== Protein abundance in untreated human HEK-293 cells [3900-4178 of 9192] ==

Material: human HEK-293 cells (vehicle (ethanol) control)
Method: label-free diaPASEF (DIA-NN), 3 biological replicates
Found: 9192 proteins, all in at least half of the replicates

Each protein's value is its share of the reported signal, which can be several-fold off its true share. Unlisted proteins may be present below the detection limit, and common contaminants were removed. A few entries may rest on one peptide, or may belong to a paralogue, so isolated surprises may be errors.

gene name,name,abundance (ppm)
ACOT8,Acyl-coenzyme A thioesterase 8,43
MAD1L1,Mitotic spindle assembly checkpoint protein MAD1,43
TRAPPC2L,Trafficking protein particle complex subunit 2-like protein,43
RPAIN,RPA-interacting protein,43
GPR107,Protein GPR107,43
SUPT7L,STAGA complex 65 subunit gamma,43
POLR2M,"DNA-directed RNA polymerase II subunit GRINL1A, isoforms 4/5",43
GGA1,ADP-ribosylation factor-binding protein GGA1,43
PANK1,Pantothenate kinase 1,43
LGALSL,Galectin-related protein,43
FOXO3,Forkhead box protein O3,43
COQ7,"NADPH-dependent 3-demethoxyubiquinone 3-hydroxylase, mitochondrial",43
THG1L,Probable tRNA(His) guanylyltransferase,43
PDF,"Peptide deformylase, mitochondrial",43
CCNH,Cyclin-H,43
GON7,EKC/KEOPS complex subunit GON7,43
B3GAT3,Galactosylgalactosylxylosylprotein 3-beta-glucuronosyltransferase 3,43
BRCC3,Lys-63-specific deubiquitinase BRCC36,43
TK1,"Thymidine kinase, cytosolic",43
ENPP4,Bis(5'-adenosyl)-triphosphatase ENPP4,43
GUK1,Guanylate kinase,43
ARL6IP6,ADP-ribosylation factor-like protein 6-interacting protein 6,43
RABIF,Guanine nucleotide exchange factor MSS4,43
NSMCE4A,Non-structural maintenance of chromosomes element 4 homolog A,43
MRM3,"rRNA methyltransferase 3, mitochondrial",43
NAA40,N-alpha-acetyltransferase 40,43
TAF10,Transcription initiation factor TFIID subunit 10,43
FAM91A1,Protein FAM91A1,43
BICD1,Protein bicaudal D homolog 1,43
GTF2H3,General transcription factor IIH subunit 3,43
NXT1,NTF2-related export protein 1,43
TIMM17B,Mitochondrial import inner membrane translocase subunit Tim17-B,43
AKAP17A,A-kinase anchor protein 17A,43
OCLN,Occludin,43
VPS4A,Vacuolar protein sorting-associated protein 4A,43
CDC45,Cell division control protein 45 homolog,43
RIDA,2-iminobutanoate/2-iminopropanoate deaminase,43
PDIA5,Protein disulfide-isomerase A5,43
SACS,Sacsin,43
HECTD3,E3 ubiquitin-protein ligase HECTD3,42
TFAP2A,Transcription factor AP-2-alpha,42
CAPN7,Calpain-7,42
ERLEC1,Endoplasmic reticulum lectin 1,42
UNG,Uracil-DNA glycosylase,42
AGAP3,"Arf-GAP with GTPase, ANK repeat and PH domain-containing protein 3",42
SV2A,Synaptic vesicle glycoprotein 2A,42
WWOX,WW domain-containing oxidoreductase,42
TRIP10,Cdc42-interacting protein 4,42
ANAPC16,Anaphase-promoting complex subunit 16,42
SYK,Tyrosine-protein kinase SYK,42
HIF1AN,Hypoxia-inducible factor 1-alpha inhibitor,42
DENND10,DENN domain-containing protein 10,42
DNAJC3,DnaJ homolog subfamily C member 3,42
NUP42,Nucleoporin NUP42,42
TARBP2,RISC-loading complex subunit TARBP2,42
NIT1,Deaminated glutathione amidase,42
C15orf40,UPF0235 protein C15orf40,42
DDX28,Probable ATP-dependent RNA helicase DDX28,42
KRT19,"Keratin, type I cytoskeletal 19",42
ZMAT2,Zinc finger matrin-type protein 2,42
SOAT1,Sterol O-acyltransferase 1,42
PDLIM7,PDZ and LIM domain protein 7,42
NCAPG2,Condensin-2 complex subunit G2,42
ITPK1,Inositol-tetrakisphosphate 1-kinase,42
MTFR1,Mitochondrial fission regulator 1,42
TRIT1,tRNA dimethylallyltransferase,42
GTPBP6,Putative GTP-binding protein 6,42
PAXBP1,PAX3- and PAX7-binding protein 1,42
MRGBP,MRG/MORF4L-binding protein,42
MTERF4,"Transcription termination factor 4, mitochondrial",42
MKLN1,Muskelin,42
FNBP1,Formin-binding protein 1,42
RUNX2,Runt-related transcription factor 2,42
ZFAND5,AN1-type zinc finger protein 5,42
CCDC51,Mitochondrial potassium channel,42
UIMC1,BRCA1-A complex subunit RAP80,42
PSME3IP1,PSME3-interacting protein,42
TNFRSF10B,Tumor necrosis factor receptor superfamily member 10B,42
ABHD11,sn-1-specific diacylglycerol lipase ABHD11,42
CAMSAP2,Calmodulin-regulated spectrin-associated protein 2,42
MGA,MAX gene-associated protein,42
MED24,Mediator of RNA polymerase II transcription subunit 24,42
RABEP1,Rab GTPase-binding effector protein 1,42
JMJD6,Bifunctional arginine demethylase and lysyl-hydroxylase JMJD6,42
SNRNP27,U4/U6.U5 small nuclear ribonucleoprotein 27 kDa protein,42
TBC1D23,TBC1 domain family member 23,42
RHOG,Rho-related GTP-binding protein RhoG,42
NPTN,Neuroplastin,42
DPY19L1,Protein C-mannosyl-transferase DPY19L1,42
MED17,Mediator of RNA polymerase II transcription subunit 17,42
SCAF1,"Splicing factor, arginine/serine-rich 19",42
NDUFB6,NADH dehydrogenase [ubiquinone] 1 beta subcomplex subunit 6,42
AS3MT,Arsenite methyltransferase,42
QPCTL,Glutaminyl-peptide cyclotransferase-like protein,42
PPFIBP1,Liprin-beta-1,42
ELP2,Elongator complex protein 2,42
FKBP7,Peptidyl-prolyl cis-trans isomerase FKBP7,42
WIPF2,WAS/WASL-interacting protein family member 2,42
ZNF148,Zinc finger protein 148,42
MIOS,GATOR2 complex protein MIOS,42
FLYWCH1,FLYWCH-type zinc finger-containing protein 1,41
LIPA,Lysosomal acid lipase/cholesteryl ester hydrolase,41
BRD1,Bromodomain-containing protein 1,41
MTF2,Metal-response element-binding transcription factor 2,41
BRCA1,Breast cancer type 1 susceptibility protein,41
ASF1B,Histone chaperone ASF1B,41
TOPBP1,DNA topoisomerase 2-binding protein 1,41
DCUN1D4,DCN1-like protein 4,41
HIGD2A,"HIG1 domain family member 2A, mitochondrial",41
SPTY2D1,Protein SPT2 homolog,41
NEDD4,E3 ubiquitin-protein ligase NEDD4,41
TTN,Titin,41
PIR,Pirin,41
PC,"Pyruvate carboxylase, mitochondrial",41
HELZ,Probable helicase with zinc finger domain,41
NDFIP1,NEDD4 family-interacting protein 1,41
NTHL1,Endonuclease III-like protein 1,41
PLGRKT,Plasminogen receptor (KT),41
COMTD1,Catechol O-methyltransferase domain-containing protein 1,41
KIN,DNA/RNA-binding protein KIN17,41
PLCH1,"1-phosphatidylinositol 4,5-bisphosphate phosphodiesterase eta-1",41
DLG3,Disks large homolog 3,41
UBR7,Putative E3 ubiquitin-protein ligase UBR7,41
CHCHD7,Coiled-coil-helix-coiled-coil-helix domain-containing protein 7,41
SETDB1,Histone-lysine N-methyltransferase SETDB1,41
NUDT9,"ADP-ribose pyrophosphatase, mitochondrial",41
MED15,Mediator of RNA polymerase II transcription subunit 15,41
AHNAK2,Protein AHNAK2,41
MIPEP,Mitochondrial intermediate peptidase,41
MDP1,Magnesium-dependent phosphatase 1,41
TUBGCP4,Gamma-tubulin complex component 4,41
LRRC8A,Volume-regulated anion channel subunit LRRC8A,41
ZNF444,Zinc finger protein 444,41
LAMA1,Laminin subunit alpha-1,41
METTL5,rRNA N(6)-adenosine-methyltransferase METTL5,41
USP46,Ubiquitin carboxyl-terminal hydrolase 46,41
ACOX1,Peroxisomal acyl-coenzyme A oxidase 1,41
RNASEH2B,Ribonuclease H2 subunit B,41
ANKS1A,Ankyrin repeat and SAM domain-containing protein 1A,41
MTRES1,Mitochondrial transcription rescue factor 1,41
NDUFA1,NADH dehydrogenase [ubiquinone] 1 alpha subcomplex subunit 1,41
TFDP1,Transcription factor Dp-1,41
MRPL57,Large ribosomal subunit protein mL63,41
PGGT1B,Geranylgeranyl transferase type-1 subunit beta,41
NUF2,Kinetochore protein Nuf2,41
DNAAF10,Dynein axonemal assembly factor 10,41
COX7A2L,"Cytochrome c oxidase subunit 7A2-like, mitochondrial",41
DHX34,Probable ATP-dependent RNA helicase DHX34,41
NCBP3,Nuclear cap-binding protein subunit 3,41
MRPL20,Large ribosomal subunit protein bL20m,41
TCEAL3,Transcription elongation factor A protein-like 3,41
ARID4B,AT-rich interactive domain-containing protein 4B,41
MRPS12,Small ribosomal subunit protein uS12m,41
ASPSCR1,Tether containing UBX domain for GLUT4,41
PYCR3,Pyrroline-5-carboxylate reductase 3,41
FCF1,rRNA-processing protein FCF1 homolog,41
CEP44,Centrosomal protein of 44 kDa,41
FTSJ1,tRNA (cytidine(32)/guanosine(34)-2'-O)-methyltransferase,41
PIK3C3,Phosphatidylinositol 3-kinase catalytic subunit type 3,41
FBXO5,F-box only protein 5,41
SYNM,Synemin,41
PHKA1,"Phosphorylase b kinase regulatory subunit alpha, skeletal muscle isoform",41
SULT1A1,Sulfotransferase 1A1,41
INTS13,Integrator complex subunit 13,41
GOLGA7,Golgin subfamily A member 7,41
POLR3B,DNA-directed RNA polymerase III subunit RPC2,41
AKT3,RAC-gamma serine/threonine-protein kinase,41
STEEP1,STING ER exit protein,41
SWAP70,Switch-associated protein 70,41
MTFP1,Mitochondrial fission process protein 1,41
VTI1B,Vesicle transport through interaction with t-SNAREs homolog 1B,41
BTBD9,BTB/POZ domain-containing protein 9,41
NABP2,SOSS complex subunit B1,41
MAPRE3,Microtubule-associated protein RP/EB family member 3,40
EFCAB7,EF-hand calcium-binding domain-containing protein 7,40
KIF23,Kinesin-like protein KIF23,40
GTPBP3,"5-taurinomethyluridine-[tRNA] synthase subunit GTPB3, mitochondrial",40
ALG8,"Dolichyl pyrophosphate Glc1Man9GlcNAc2 alpha-1,3-glucosyltransferase",40
PALLD,Palladin,40
ZC3H18,Zinc finger CCCH domain-containing protein 18,40
STK3,Serine/threonine-protein kinase 3,40
MED14,Mediator of RNA polymerase II transcription subunit 14,40
SPARC,SPARC,40
INTS5,Integrator complex subunit 5,40
ERGIC3,Endoplasmic reticulum-Golgi intermediate compartment protein 3,40
GFM2,"Ribosome-releasing factor 2, mitochondrial",40
FAM120B,Constitutive coactivator of peroxisome proliferator-activated receptor gamma,40
MRPL28,Large ribosomal subunit protein bL28m,40
RRAS2,Ras-related protein R-Ras2,40
COG7,Conserved oligomeric Golgi complex subunit 7,40
MGAT2,"Alpha-1,6-mannosyl-glycoprotein 2-beta-N-acetylglucosaminyltransferase",40
TASOR,Protein TASOR,40
GSTZ1,Maleylacetoacetate isomerase,40
COL12A1,Collagen alpha-1(XII) chain,40
SPNS1,Protein spinster homolog 1,40
RARS2,"Probable arginine--tRNA ligase, mitochondrial",40
RABGAP1,Rab GTPase-activating protein 1,40
STX8,Syntaxin-8,40
EGFR,Epidermal growth factor receptor,40
LMAN2L,VIP36-like protein,40
KIF16B,Kinesin-like protein KIF16B,40
OTUD4,OTU domain-containing protein 4,40
POLR2L,"DNA-directed RNA polymerases I, II, and III subunit RPABC5",40
NAA16,"N-alpha-acetyltransferase 16, NatA auxiliary subunit",40
YTHDF1,YTH domain-containing family protein 1,40
KIF5C,Kinesin heavy chain isoform 5C,40
PTCD1,"Pentatricopeptide repeat-containing protein 1, mitochondrial",40
NMT2,Glycylpeptide N-tetradecanoyltransferase 2,40
CDCA5,Sororin,40
DUSP12,Dual specificity protein phosphatase 12,40
INPP4A,Inositol polyphosphate-4-phosphatase type I A,40
STAU2,Double-stranded RNA-binding protein Staufen homolog 2,40
TNFAIP8,Tumor necrosis factor alpha-induced protein 8,40
TOX4,TOX high mobility group box family member 4,40
EFR3A,Protein EFR3 homolog A,40
GTF2H4,General transcription factor IIH subunit 4,40
TMEM50B,Transmembrane protein 50B,40
DNMT3B,DNA (cytosine-5)-methyltransferase 3B,40
CRLF3,Cytokine receptor-like factor 3,40
ARFRP1,ADP-ribosylation factor-related protein 1,40
DOLPP1,Dolichyldiphosphatase 1,40
GOSR2,Golgi SNAP receptor complex member 2,40
SMIM15,Small integral membrane protein 15,40
CCDC117,Coiled-coil domain-containing protein 117,40
RALB,Ras-related protein Ral-B,40
TRMT5,tRNA (guanine(37)-N(1))-methyltransferase,40
FIBP,Acidic fibroblast growth factor intracellular-binding protein,40
TTC7B,Tetratricopeptide repeat protein 7B,40
IFT74,Intraflagellar transport protein 74 homolog,40
DNAJC1,DnaJ homolog subfamily C member 1,40
MTMR14,"Phosphatidylinositol-3,5-bisphosphate 3-phosphatase MTMR14",40
SRR,Serine racemase,39
L2HGDH,"L-2-hydroxyglutarate dehydrogenase, mitochondrial",39
COQ8B,"Atypical kinase COQ8B, mitochondrial",39
GCA,Grancalcin,39
LYRM2,LYR motif-containing protein 2,39
ARAF,Serine/threonine-protein kinase A-Raf,39
CBL,E3 ubiquitin-protein ligase CBL,39
GNPDA2,Glucosamine-6-phosphate deaminase 2,39
CPT1A,"Carnitine O-palmitoyltransferase 1, liver isoform",39
TYW3,tRNA wybutosine-synthesizing protein 3 homolog,39
TSPYL1,Testis-specific Y-encoded-like protein 1,39
HAUS2,HAUS augmin-like complex subunit 2,39
DYNLT3,Dynein light chain Tctex-type 3,39
DTNA,Dystrobrevin alpha,39
TAF2,Transcription initiation factor TFIID subunit 2,39
NOL7,U3 small nucleolar RNA-associated protein NOL7,39
NDUFAF1,"Complex I intermediate-associated protein 30, mitochondrial",39
XIAP,E3 ubiquitin-protein ligase XIAP,39
CTNNB1,Catenin beta-1,39
STEAP2,Metalloreductase STEAP2,39
COL4A2,Collagen alpha-2(IV) chain,39
CDCA8,Borealin,39
DICER1,Endoribonuclease Dicer,39
MRPL10,Large ribosomal subunit protein uL10m,39
MGARP,Protein MGARP,39
MAPT,Microtubule-associated protein tau,39
TMEM259,Membralin,39
TARBP1,tRNA (guanosine(18)-2'-O)-methyltransferase TARBP1,39
VTI1A,Vesicle transport through interaction with t-SNAREs homolog 1A,39
HAUS5,HAUS augmin-like complex subunit 5,39
PIP4P1,"Type 1 phosphatidylinositol 4,5-bisphosphate 4-phosphatase",39
MAP7D3,MAP7 domain-containing protein 3,39
APOBEC3C,DNA dC->dU-editing enzyme APOBEC-3C,39
MCCC1,"Methylcrotonoyl-CoA carboxylase subunit alpha, mitochondrial",39
UST,Uronyl 2-sulfotransferase,39
LSG1,Large subunit GTPase 1 homolog,39
FBXO9,F-box only protein 9,39
NEDD1,Protein NEDD1,39
PDZD11,PDZ domain-containing protein 11,39
PIP5K1A,Phosphatidylinositol 4-phosphate 5-kinase type-1 alpha,39
DNAJC13,DnaJ homolog subfamily C member 13,39
COL6A1,Collagen alpha-1(VI) chain,39
PRPF39,Pre-mRNA-processing factor 39,39
AGPAT5,1-acyl-sn-glycerol-3-phosphate acyltransferase epsilon,39
ZNF318,Zinc finger protein 318,39
PLIN2,Perilipin-2,38
DTNBP1,Dysbindin,38
NOL8,Nucleolar protein 8,38